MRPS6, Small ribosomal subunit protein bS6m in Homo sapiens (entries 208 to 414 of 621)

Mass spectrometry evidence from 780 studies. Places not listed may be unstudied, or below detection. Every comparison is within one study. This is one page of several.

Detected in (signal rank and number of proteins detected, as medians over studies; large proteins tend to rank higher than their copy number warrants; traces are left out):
AMO-1 cells | rank 2000 of 3900 (2 studies, 1800 to 2200)
astrocytes (Homo sapiens with Severe acute respiratory syndrome coronavirus 2) | rank 2300 of 5600 (1 study)
iPSC-derived midbrain progenitor cells | rank 2600 of 6700 (1 study)
colorectal tumor | rank 2800 of 8000 (2 studies, 2400 to 3200)
A549-ACE2 cells (Homo sapiens with Severe acute respiratory syndrome coronavirus 2) | rank 2400 of 5700 (3 studies, 2200 to 3500)
liver endothelial cells | rank 2900 of 8400 (1 study)
skin organoid epidermis | rank 2700 of 7100 (1 study)
PLB-985 cells | rank 2400 of 5900 (1 study)
Calu-3 cells | rank 2700 of 7400 (2 studies, 2300 to 3200)
OCI-AML2 cells | rank 2300 of 5200 (2 studies, 1600 to 3000)
lung adenocarcinoma cells | rank 2700 of 7100 (2 studies, 1300 to 4100)
iPSC-derived neurons | rank 2600 of 6900 (5 studies, 1200 to 3600)
HPAF-II cells | rank 1700 of 2700 (3 studies, 790 to 2900)
iPSC-derived dopaminergic neurons | rank 3000 of 8800 (1 study)
CaOV3 cells | rank 2300 of 5000 (1 study)
HT-1080 cells | rank 2900 of 8200 (3 studies, 1700 to 4600)
RD cells | rank 2800 of 7700 (2 studies, 2500 to 3200)
pancreas | rank 2400 of 5400 (2 studies, 1800 to 2900)
heart left ventricle | rank 2600 of 6800 (2 studies, 1600 to 3700)
H1975 cells | rank 1800 of 3000 (1 study)
liver spheroids | rank 2500 of 5900 (1 study)
HMEC-1 cells | rank 1900 of 3300 (1 study)
SNU-423 cells | rank 2600 of 6600 (1 study)
hTERT RPE-1 cells | rank 2900 of 7800 (2 studies, 2700 to 3000)
Jurkat cells | rank 2700 of 6700 (12 studies, middle half 1800 to 2800)
pelvis | rank 2400 of 5400 (1 study)
N/TERT keratinocytes | rank 2200 of 4700 (1 study)
HaCaT cells | rank 2700 of 6600 (5 studies, 850 to 3700)
hepatocytes | rank 2200 of 4500 (5 studies, 1900 to 2800)
T47D cells | rank 2500 of 5900 (3 studies, 1700 to 3500)
pancreatic cancer cell lines | rank 2000 of 3500 (1 study)
WM239A cells | rank 2800 of 7200 (1 study)
epidermis of skin equivalent | rank 2000 of 3700 (1 study)
pelvis bone marrow | rank 2500 of 5500 (1 study)
EA.hy926 cells | rank 2900 of 7900 (2 studies, 2000 to 3900)
1BR3-hTERT cells | rank 2900 of 7400 (1 study)
A549-ACE2 cells | rank 2500 of 5700 (3 studies, 2100 to 3500)
ovarian tumor | rank 2900 of 7300 (3 studies, 2800 to 4300)
22Rv1 cells | rank 2600 of 6000 (5 studies, 1900 to 3200)
AML cells | rank 2600 of 6300 (2 studies, 1400 to 3900)
astrocytes | rank 2300 of 4800 (2 studies, 2100 to 2500)
tumor pericytes | rank 2500 of 5600 (1 study)
keratinocytes | rank 2200 of 4200 (4 studies, 2000 to 3200)
C3A cells | rank 2000 of 3400 (1 study)
RPTEC/TERT1 cells | rank 2100 of 4000 (1 study)
fibroblasts | rank 2900 of 7200 (2 studies, 2100 to 3600)
imBMEP-A cells | rank 2000 of 3500 (1 study)
293T cells | rank 2500 of 5400 (2 studies, 2000 to 2900)
podocytes | rank 1800 of 2900 (1 study)
A549 cells | rank 2800 of 6700 (22 studies, middle half 2200 to 3100)
RPMI-8226 cells | rank 2700 of 6200 (2 studies, 2600 to 2700)
Huh7 cells (Homo sapiens with MERS coronavirus) | rank 2800 of 6900 (1 study)
A549-hACE2 cells | rank 2800 of 6700 (1 study)
MelJuSo cells | rank 2400 of 5000 (2 studies, 2100 to 2800)
SK-N-SH cells | rank 2000 of 3300 (1 study)
hematopoietic stem cells | rank 2000 of 3500 (1 study)
differentiated neural progenitor cells | rank 2600 of 5900 (1 study)
HUVEC | rank 2800 of 6500 (5 studies, 2500 to 4100)
A549-hACE2 cells (Homo sapiens with Severe acute respiratory syndrome coronavirus 2) | rank 2800 of 6700 (1 study)
vertebra | rank 2600 of 5700 (1 study)
293T cells (Homo sapiens with Severe acute respiratory syndrome coronavirus 2) | rank 3000 of 7600 (1 study)
MDA-MB-231 cells | rank 2600 of 5800 (18 studies, middle half 2000 to 3000)
SUIT-2 cells | rank 1700 of 2500 (1 study)
cerebral cortex | rank 2600 of 5500 (1 study)
AGS cells | rank 2500 of 5300 (3 studies, 2400 to 2500)
vertebra bone marrow | rank 2600 of 5400 (1 study)
MDA-MB-468 cells | rank 2700 of 6200 (4 studies, 1800 to 3000)
colorectal cancer organoids | rank 2800 of 6300 (2 studies, 2600 to 2900)
coronary artery endothelial cells | rank 2400 of 4800 (2 studies, 2200 to 2600)
kidney | rank 2400 of 4500 (1 study)
kidney tubular epithelial cells | rank 3400 of 9200 (1 study)
intestinal organoid monolayers (Homo sapiens with microbial community) | rank 2800 of 6300 (1 study)
BT-474 cells | rank 2800 of 6100 (3 studies, 2500 to 3500)
renal proximal tubular epithelial cells | rank 3100 of 7500 (1 study)
neural stem cell spheroids | rank 1800 of 2600 (1 study)
SIG-M5 cells | rank 2700 of 5800 (1 study)
NCI-H2030 cells | rank 2700 of 5600 (2 studies, 2000 to 3300)
SK-MEL-28 cells | rank 3700 of 11000 (1 study)
enteroids | rank 2800 of 6300 (1 study)
AC16 cells | rank 2900 of 6500 (2 studies)
iPSC-derived midbrain dopaminergic neurons | rank 2900 of 6800 (2 studies, 2000 to 3900)
ERα-CALUX cells | rank 2500 of 4700 (1 study)
dermal lymphatic endothelial cells | rank 2400 of 4600 (1 study)
blood outgrowth endothelial cells | rank 3300 of 8300 (1 study)
SK-OV-3 cells | rank 2500 of 4800 (3 studies, 1800 to 3000)
MOLM-13 cells | rank 3100 of 7600 (2 studies, 2800 to 3400)
NB1 cells | rank 3300 of 8300 (2 studies, 3100 to 3500)
iPSC-derived myoblasts | rank 2700 of 5700 (1 study)
Ishikawa cells | rank 3000 of 6800 (1 study)
OCI-Ly1 cells | rank 3200 of 7900 (1 study)
skull | rank 2400 of 4200 (2 studies, 2100 to 2600)
UM-UC-3 cells | rank 2600 of 5200 (1 study)
KG-1a cells | rank 2800 of 6000 (1 study)
monocyte-derived macrophages | rank 2900 of 6200 (2 studies, 2700 to 3000)
CD8+ CAR-T cells | rank 2900 of 6400 (1 study)
EOL-1 cells | rank 2800 of 5900 (1 study)
renal proximal tubular epithelial cells (Homo sapiens with BK polyomavirus) | rank 3200 of 7500 (1 study)
iPSC-derived microglia | rank 3000 of 6700 (2 studies, 2300 to 3700)
iPSC-derived endothelial cells | rank 3000 of 6700 (1 study)
ovarian clear cell carcinoma cells | rank 2900 of 6100 (1 study)
Caco-2 cells (Homo sapiens with Severe acute respiratory syndrome coronavirus 2) | rank 2600 of 5100 (4 studies, 1900 to 2700)
skin-derived mast cells | rank 2300 of 4100 (1 study)
ME-1 cells | rank 2800 of 5800 (1 study)
exocrine pancreas | rank 2800 of 5800 (2 studies, 2600 to 3000)
KG-1 cells | rank 2900 of 6000 (1 study)
Huh7 cells (Homo sapiens with Severe acute respiratory syndrome coronavirus 2) | rank 2800 of 5900 (2 studies, 2700 to 2900)
HFF-1 cells | rank 3100 of 7200 (2 studies, 2600 to 3600)
colon cancer cells | rank 2900 of 6100 (1 study)
NB4 cells | rank 2900 of 6000 (1 study)
MCF7 and T47D cells | rank 3200 of 7400 (1 study)
RCC4 cells | rank 3000 of 6300 (1 study)
ARPE-19 cells | rank 3000 of 6600 (2 studies, 2200 to 3800)
Kasumi-1 cells | rank 2500 of 4500 (3 studies, 1500 to 2700)
peripheral blood mononuclear cells | rank 2900 of 5900 (2 studies, 2200 to 3600)
blastocyst | rank 2800 of 5800 (1 study)
Calu-3 cells (Homo sapiens with Severe acute respiratory syndrome coronavirus 2) | rank 3200 of 7400 (3 studies, 2700 to 3400)
U-87 MG cells | rank 3300 of 7900 (2 studies, 2900 to 3800)
OCI-AML5 cells | rank 2900 of 5900 (1 study)
H4 cells | rank 2700 of 5100 (1 study)
skull bone marrow | rank 2500 of 4300 (1 study)
JeKo-1 cells | rank 2800 of 5500 (1 study)
bone marrow mesenchymal stromal cells | rank 2600 of 4800 (2 studies, 2500 to 2800)
glioblastoma cells | rank 3100 of 6400 (5 studies, 1600 to 4600)
hepatocyte-like cells | rank 2200 of 3300 (1 study)
induced neurons | rank 3300 of 7600 (3 studies, 1900 to 3600)
NCI-H292 cells | rank 3000 of 6000 (1 study)
SK-N-BE(2) cells | rank 3100 of 6600 (2 studies, 3000 to 3200)
T cells | rank 2600 of 4400 (5 studies, 1900 to 3500)
intracellular in epithelial cells (Pseudomonas aeruginosa with Homo sapiens) | rank 2500 of 4200 (1 study)
soleus muscle | rank 2300 of 3600 (1 study)
SK-MEL-239 cells | rank 2700 of 4700 (1 study)
embryoid bodies | rank 3300 of 7200 (1 study)
THP-1 cells | rank 3100 of 6100 (6 studies, 2200 to 4100)
TT cells | rank 3500 of 8100 (1 study)
gingival fibroblasts (Homo sapiens with Human alphaherpesvirus 1) | rank 2800 of 5200 (1 study)
U1 cells (Homo sapiens with Human immunodeficiency virus 1) | rank 3200 of 6400 (1 study)
hepatic progenitor cells | rank 2300 of 3400 (1 study)
cancer-associated fibroblasts | rank 3200 of 6700 (2 studies, 3100 to 3400)
dermal fibroblasts | rank 3100 of 6200 (4 studies, 1800 to 3400)
iPS cells | rank 2600 of 4300 (3 studies, 2000 to 3700)
synovial fibroblasts | rank 3100 of 6000 (1 study)
451Lu cells | rank 2500 of 4000 (1 study)
SeAx cells | rank 2300 of 3500 (1 study)
lung | rank 3700 of 8800 (3 studies, 2500 to 5700)
Ewing sarcoma cells | rank 3400 of 7300 (1 study)
iPSC-derived astrocytes | rank 3300 of 6800 (4 studies, 1200 to 3900)
T2 cells | rank 2700 of 4700 (1 study)
HUVEC-CS cells | rank 3100 of 5900 (1 study)
OCI-AML3 cells | rank 2900 of 5200 (2 studies, 2200 to 3600)
ileum | rank 2400 of 3500 (1 study)
SET-2 cells | rank 3100 of 5900 (1 study)
teratoma | rank 2400 of 3400 (1 study)
hepatic stellate cells | rank 3200 of 6400 (1 study)
MOLT-4 cells | rank 3000 of 5600 (2 studies, 2900 to 3100)
NALM-6 cells | rank 3600 of 8100 (1 study)
liver metastasis | rank 3400 of 7000 (1 study)
SK-N-SH cells (Homo sapiens with Severe acute respiratory syndrome coronavirus 2) | rank 2700 of 4600 (1 study)
THP-1 macrophages | rank 3000 of 5500 (5 studies, 1700 to 3900)
skeletal muscle | rank 2700 of 4400 (2 studies, 2500 to 2900)
honeycomb cyst airway | rank 2400 of 3500 (1 study)
HBEC3-KT cells | rank 2800 of 4600 (1 study)
MDA-MB-415 cells | rank 2600 of 4000 (1 study)
HFFF-TERT fibroblasts (Homo sapiens with Vaccinia virus) | rank 3400 of 6900 (2 studies)
SK-N-BE(2)-C cells | rank 2800 of 4700 (1 study)
MM6 cells | rank 3200 of 5900 (1 study)
fibroblasts (Homo sapiens with human cytomegalovirus) | rank 3300 of 6600 (1 study)
HFFF-TERT fibroblasts | rank 3400 of 6900 (2 studies, 3300 to 3500)
SU.86.86 cells | rank 3600 of 7900 (1 study)
LS1034 cells | rank 3600 of 7900 (1 study)
prostate cancer organoids | rank 3500 of 7100 (1 study)
iPSC-derived neuronal cells | rank 3600 of 7600 (1 study)
SK-N-BE(2) cells (Homo sapiens with Human alphaherpesvirus 3) | rank 3100 of 5600 (1 study)
patient-derived tumoroids | rank 3400 of 6600 (1 study)
SW1990 cells | rank 3500 of 7000 (1 study)
pluripotent stem cell-derived neurons | rank 2600 of 4100 (1 study)
neuroblastoma cells | rank 2600 of 3800 (1 study)
A549 cells (Homo sapiens with Simian adenovirus Y25 with Severe acute respiratory syndrome coronavirus 2) | rank 3300 of 6400 (1 study)
medulloblastoma | rank 3600 of 7700 (2 studies, 3300 to 4000)
pancreatic duct-like organoids | rank 3000 of 5200 (2 studies, 2600 to 3400)
iPSC-derived neural cells | rank 3800 of 8300 (1 study)
adrenal gland | rank 3300 of 6300 (1 study)
organotypic epidermis | rank 3400 of 6700 (1 study)
BT-549 cells | rank 3600 of 7200 (2 studies)
primary hepatocytes | rank 3100 of 5400 (2 studies, 2700 to 3500)
colon | rank 2900 of 4800 (3 studies, 2900 to 3000)
fibroblasts (Homo sapiens with Human betaherpesvirus 5) | rank 3500 of 6900 (1 study)
MDA-MB-231-LM2 cells | rank 3200 of 5600 (1 study)
MV4-11 cells | rank 3500 of 6700 (5 studies, 1800 to 4400)
THP-1 cells (Homo sapiens with Semliki Forest virus) | rank 3000 of 4900 (1 study)
GAMG cells | rank 3600 of 7000 (2 studies, 3000 to 4100)
intestinal epithelial cell monolayers | rank 3200 of 5500 (1 study)
kidney cortex | rank 3400 of 6200 (1 study)
urothelial tumoroids | rank 2600 of 3800 (1 study)
SKM-1 cells | rank 3300 of 6000 (1 study)
U937 cells | rank 3400 of 6100 (4 studies, 2600 to 4300)
LGG275 astrocytoma cells | rank 3100 of 5300 (1 study)
brain microvascular endothelial cells | rank 3200 of 5300 (3 studies, 2900 to 3600)
HPAC cells | rank 3400 of 6100 (1 study)
foreskin fibroblasts | rank 3700 of 7200 (1 study)
HEL92.1.7 cells | rank 3300 of 5800 (1 study)
white matter | rank 3600 of 6900 (1 study)
dermal microvascular endothelial cells | rank 3500 of 6700 (2 studies, 3000 to 4100)
peripheral blood AML blasts | rank 3200 of 5500 (1 study)
stem cell-derived cerebral organoids | rank 3300 of 5600 (1 study)
PL-21 cells | rank 3300 of 5700 (1 study)
pancreatic neuroendocrine neoplasm | rank 3700 of 7000 (1 study)
cortical organoids | rank 3300 of 5500 (2 studies, 2400 to 4100)